RALBP1 associated Eps domain containing 2 (Reps2), Rattus norvegicus

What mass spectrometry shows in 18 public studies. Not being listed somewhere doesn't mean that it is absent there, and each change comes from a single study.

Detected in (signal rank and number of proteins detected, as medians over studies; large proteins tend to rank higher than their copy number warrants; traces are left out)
• Sertoli cells: rank 1500 of 4400 (1 study)
• visual cortex: rank 1200 of 1900 (1 study)
• cultured neuronal cells: rank 2800 of 6300 (1 study)
• submandibular gland: rank 2500 of 4700 (1 study)
• frontal cortex: rank 3000 of 6700 (1 study)
• neurointermediate lobe of pituitary: rank 3400 of 7400 (2 studies, 3300 to 3500)
• hippocampus: rank 3600 of 8000 (3 studies, 3000 to 4100)
• medial amygdala: rank 2800 of 4500 (1 study)
• kidney: rank 3600 of 7600 (2 studies, 3100 to 4100)
• nucleus accumbens: rank 2800 of 4600 (1 study)
• cardiomyocytes: rank 3100 of 5500 (1 study)
• testis: rank 3800 of 5600 (1 study)
• INS-1E cells: rank 5300 of 10000 (1 study)
• NR8383 cells: rank 4100 of 6000 (1 study)

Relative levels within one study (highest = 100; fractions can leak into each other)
• fractions of INS-1E cells: cytoplasm 100, nucleus 47, whole 35, membranes 10

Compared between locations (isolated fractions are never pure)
• cytoplasm vs total lysate, in Rattus norvegicus INS-1E cells: 1.9-fold higher (n=3)
• membrane fraction vs total lysate, in Rattus norvegicus INS-1E cells: 4.3-fold lower (n=3)